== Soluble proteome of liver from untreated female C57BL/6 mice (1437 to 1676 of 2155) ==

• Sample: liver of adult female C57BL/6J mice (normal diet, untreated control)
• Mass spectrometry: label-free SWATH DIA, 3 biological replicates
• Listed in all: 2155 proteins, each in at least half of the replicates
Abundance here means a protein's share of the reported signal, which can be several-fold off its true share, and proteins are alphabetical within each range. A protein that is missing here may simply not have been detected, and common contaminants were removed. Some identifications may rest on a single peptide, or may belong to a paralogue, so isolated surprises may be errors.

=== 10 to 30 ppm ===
• Aarsd1
• Abce1
• Actn4
• Acyp2
• Ada
• Ahcyl2
• Akr1b1
• Akr7a2
• Aldh4a1
• Amy2a5
• Anxa2
• Apoc3
• Arfgap2
• Arl8a
• Arpc5l
• Arpin
• Arr3
• Atf1/Creb1
• Atp5pd
• Atp5po
• Atxn2
• Bad
• Bud23
• Bud31
• C1rb
• C8a
• Ca8
• Canx
• Cap1
• Ccdc43
• Ccdc50
• Cd74
• Cdc123
• Cdc26
• Ces1
• Cfb
• Cgn
• Chchd1
• Chchd3
• Chdh
• Ciao2b
• Cirbp
• Ckmt1/Ckmt2
• Clic4
• Cmah
• Cmc1
• Cobll1
• Cops5
• Coq8a
• Csrp2
• Ctnna1
• Ctnnd1
• Cyp2e1
• Dap3
• Ddx17
• Dera
• Dhfr
• Dhx15
• Diablo
• Dnajb1
• Dnajb11
• Dnajc1
• Dpp4
• Dpp7
• Dusp23
• Dut
• Ear1
• Eftud2
• Eif3d
• Eif4a1
• Eloc
• Enpp4
• Eri3
• Etfdh
• Etnppl
• Fis1
• Flna
• Ganab
• Gatad2a
• Gch1
• Gclm
• Gda
• Get3
• Gfm1
• Ggh
• Gk
• Glb1l
• Glod4
• Gmpr2
• Golim4
• Gorasp2
• Gpalpp1
• Gpd1
• Gpld1
• Guk1
• H2-Q10
• Hdhd3
• Hibadh
• Hnrnpa0
• Hnrnpul2
• Hp1bp3
• Hpgd
• Hspa2
• Htatsf1
• Icam1
• Igf1
• Isoc2b
• Itih2
• Itih4
• Jpt1
• Klhdc4
• Klhl23
• Lrrc59
• Lrrfip1
• Lsm14a
• Ltf
• Luc7l2
• Lypla2
• Lyrm2
• Marcks
• Mbl1
• Mfap1a/Mfap1b
• Mmut
• Mrfap1
• Mrpl54
• Mrpl58
• Mrps31
• Mtif3
• Mvd
• Mylk
• Nadsyn1
• Nans
• Naxe
• Ncald
• Nck1
• Ndrg2
• Neu1
• Nhp2
• Nudcd2
• Nudt14
• Nudt8
• Orm2
• Ig kappa chain V-II region 26-10 (P01631)
• Ig alpha chain C region (P01878)
• Ig gamma-3 chain C region (P03987)
• Ig kappa chain V-VI region NQ2-6.1 (P04945)
• Pacsin2
• Pah
• Pgam5
• Pitpna
• Pla2g12b
• Pmpca
• Pnkp
• Ppic
• Ppp1cc
• Prg4
• Prrc1
• Prrc2c
• Psip1
• Psmc6
• Pspc1
• Psph
• Ptp4a2
• Pvalb
• Pwp1
• Pygb
• UPF0598 protein C8orf82 homolog (Q8VE95)
• Protein C19orf12 homolog (Q8WUR0)
• Rab2a
• Rab4a
• Rab5a
• Rabl6
• Ralb
• Raly
• Ranbp3
• Rap1a
• Rap2c
• Rbbp5
• Rcc1
• Rdh7
• Rheb
• Rnaset2a/Rnaset2b
• Rpl13a
• Rpl32
• Rpp25l
• Rps23
• Rrp9
• Rtcb
• S100a4
• Sap18
• Scly
• Sdf2
• Sdhaf4
• Sec13
• Sec14l4
• Seh1l
• Selenoo
• Selenow
• Serpina10
• Serpina6
• Serping1
• Sf3a1
• Shtn1
• Slain2
• Smndc1
• Snca
• Sra1
• Sri
• Srrm1
• Stau1
• Tatdn1
• Tax1bp3
• Tcn2
• Tcof1
• Thtpa
• Timm10b
• Tjp2
• Tmem106b
• Tnks1bp1
• Tpd52
• Tppp
• Tpr
• Tprkb
• Trir
• Ttc1
• Tuba1c
• Ube2a
• Ubfd1
• Ugt1a1
• Uqcrc1
• Vapa
• Vim
• Vps26b
• Wasl
• Wipf2
• Xpnpep3
• Xylb
• Ythdf3
• Zfand2b
• Zfand6